Sorting nexin-10 (Snx10), Mus musculus

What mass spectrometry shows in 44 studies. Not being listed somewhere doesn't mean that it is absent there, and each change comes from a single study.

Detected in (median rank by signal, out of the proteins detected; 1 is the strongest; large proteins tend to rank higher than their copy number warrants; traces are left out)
dorsal root ganglion — #3300 of 8800 (2 studies, 3000 to 3600)
spinal cord macrophages — #3600 of 8400 (1 study)
osteoclasts — #2400 of 3400 (1 study)
CD8+ T cells — #3900 of 7700 (1 study)
neural progenitor cells — #3600 of 6300 (1 study)
bone marrow-derived macrophages — #3600 of 6400 (2 studies, 2700 to 4400)
bone marrow inflammatory monocytes — #4000 of 6700 (1 study)
cortical neurons — #4000 of 6600 (2 studies, 2900 to 5100)
hippocampal neurons — #4700 of 8000 (1 study)
cerebral cortex — #5000 of 8600 (1 study)
cultured microglia — #4500 of 7000 (1 study)
hippocampus — #4500 of 6800 (3 studies, 3900 to 4500)
IMG microglial cells — #4800 of 7800 (2 studies, 3900 to 5700)
brain — #5100 of 8400 (2 studies, 4300 to 5900)
peritoneal macrophages — #4600 of 6800 (1 study)
primary neurons — #5400 of 9200 (1 study)
BV-2 cells — #5200 of 8100 (1 study)
microglia — #5000 of 7400 (1 study)
embryonic stem cells — #4900 of 7200 (3 studies, 4800 to 5000)
liver — #5700 of 8700 (2 studies, 5400 to 5900)
thalamus — #5800 of 8800 (1 study)

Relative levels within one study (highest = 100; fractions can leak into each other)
dorsal root ganglion 100, dorsal spinal cord 45, sciatic nerve 6

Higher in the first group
splenic CD23+ B cells from mice, purified and stimulated in vitro | TLR9 ligand added vs none, in wild-type B cells stimulated with anti-IgM and anti-CD40 | 2x (n=4)
splenic CD23+ B cells from mice, purified and stimulated in vitro | TLR9 ligand added vs none, in Rock1 knockout B cells stimulated with anti-IgM and anti-CD40 | 1.9x (n=4)
FACS-sorted blood progenitor cells from mice | GATA-2 -77 enhancer mutant vs wild type | 2.7x (n=3)
primary CD4+ T cells from mice transduced with an empty vector | CD3/CD28 activation for 48 h vs non-stimulated, empty vector | quantified only in Control 48 h (n=4)
decellularized extracellular matrix of colon from mice | DSS colitis day 10 vs healthy | 3.2x (n=5)
tibial cortical bone of adult male C57BL/6JCrl mice with bone marrow removed | adenine-induced chronic kidney disease vs control diet, both vehicle-treated | 2.5x (n=5)
livers of adult female mice after 24 h fasting | hepatocyte Tsc1 knockout with RagA GTP vs wild type | 1.5x (n=4)
liver of mice | high-fat diet vs normal chow diet | 2x (n=8)
macrophages differentiated in culture from mouse Hoxb8 progenitors with M-CSF | LPS (100 ng/ml, 24 h) vs untrained | 1.9x (n=4)
macrophages differentiated in culture from mouse Hoxb8 progenitors with M-CSF | poly(I:C) (10 µg/ml, 24 h) vs untrained | 2x (n=4)
mouse MH22a hepatoma cells | tirapazamine-resistant subline (kept in 5 µM tirapazamine) vs parental line | 1.9x (n=3)
pancreas of mice | cerulein-induced acute pancreatitis vs sham | quantified only in AP (n=6)
RAW264.7-Dox-Cas9 mouse macrophage cells with Cas9 induced by doxycycline | Psmb7 knockout vs ROSA control knockout, untreated | 1.9x (n=3)
RAW264.7-Dox-Cas9 mouse macrophage cells with Cas9 induced by doxycycline | Psmb7 knockout vs ROSA control knockout, both stimulated with LPS | 1.7x (n=3)
subcutaneous white adipose tissue of male C57BL/6J mice | cold (5 °C) vs thermoneutral (30 °C), 3 weeks | 1.6x (n=5)

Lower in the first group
primary hepatocytes isolated from mouse liver, cultured | Lrrc58 siRNA A vs scramble siRNA | 1.5x (n=5)

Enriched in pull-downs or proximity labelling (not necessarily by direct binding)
anti-HA pull-downs from homozygous VPS35 D620N knock-in mouse embryonic fibroblasts | LysoTag lysosome IP vs mock IP | quantified only in DMSO lysosome IP (n=6)
biotinylated proteins captured from hippocampal CA1 pyramidal neurons of mice | Homer1 intrabody-TurboID vs control TurboID | quantified only in Homer1-TurboID (n=4)

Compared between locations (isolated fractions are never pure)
Mus musculus | dorsal spinal cord vs dorsal root ganglia | 2.2x lower (n=6)

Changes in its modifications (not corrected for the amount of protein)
S175 phosphorylation (Q9CWT3): mouse 3T3-L1 adipocytes differentiated in culture | chronic insulin vs untreated, both insulin-stimulated | 8.6x higher (n=4)
S175 phosphorylation (Q9CWT3): mouse 3T3-L1 adipocytes differentiated in culture | TNF vs untreated, both unstimulated | 9.4x higher (n=4)
S183 phosphorylation (Q9CWT3): mouse 3T3-L1 adipocytes differentiated in culture | chronic insulin vs untreated, both insulin-stimulated | 8.5x higher (n=4)